**Mbtps2 (Membrane-bound transcription factor site-2 protease) in Mus musculus**

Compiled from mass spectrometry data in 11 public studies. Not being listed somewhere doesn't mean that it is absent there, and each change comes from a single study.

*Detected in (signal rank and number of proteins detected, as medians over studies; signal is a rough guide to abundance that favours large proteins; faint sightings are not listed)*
embryonic fibroblasts: no. 3900 of 7000 (2 studies, 3700 to 4000)
spinal cord macrophages: no. 4900 of 8400 (1 study)
microglia: no. 5000 of 8500 (2 studies, 4400 to 5600)
IMG microglial cells: no. 4800 of 7800 (2 studies, 4200 to 5400)
cortical neurons: no. 4800 of 6900 (1 study)
primary neurons: no. 6400 of 9200 (1 study)

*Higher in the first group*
membrane fraction of bone marrow cells from INR leukemic mice co-cultured with bone marrow endothelial cells; Compound 27 Elovl1 inhibitor (7 days) vs vehicle: 2.6× (n=3)
primary CD4+ T cells from mice transduced with an empty vector; CD3/CD28 activation for 48 h vs non-stimulated, empty vector: 2.5× (n=4)

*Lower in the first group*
splenic follicular B cells from mice, sorted and activated in culture with anti-IgM and IL-4 for 24 h; Myc knockout vs control: 3.3× (n=3)